MBB18.19 Translation initiation factor eIF2B subunit delta in Arabidopsis thaliana

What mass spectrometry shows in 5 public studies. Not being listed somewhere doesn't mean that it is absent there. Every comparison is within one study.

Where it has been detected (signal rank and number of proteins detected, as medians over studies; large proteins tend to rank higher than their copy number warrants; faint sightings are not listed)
mature pollen	#1100 of 3700 (1 study)
seed	#3700 of 7800 (1 study)
whole plant	#4500 of 10000 (1 study)

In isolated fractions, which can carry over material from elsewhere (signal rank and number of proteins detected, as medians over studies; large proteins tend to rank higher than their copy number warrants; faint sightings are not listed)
cell suspension culture, soluble fraction	#1400 of 6000 (1 study)

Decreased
seeds of Arabidopsis thaliana accession Cvi-0; imbibed (48 h) vs after-ripened seeds, monosomal fraction: 3.3× (n=3)
seeds of Arabidopsis thaliana accession Cvi-0 vs seeds of Arabidopsis thaliana accession Col-0; Cvi-0 vs Col-0, imbibed seeds, monosomal fraction: 3.8× (n=3)
seeds of Arabidopsis thaliana accession Cvi-0 vs seeds of Arabidopsis thaliana accession Col-0; Cvi-0 vs Col-0, imbibed seeds, polysomal fraction: 2.8× (n=3)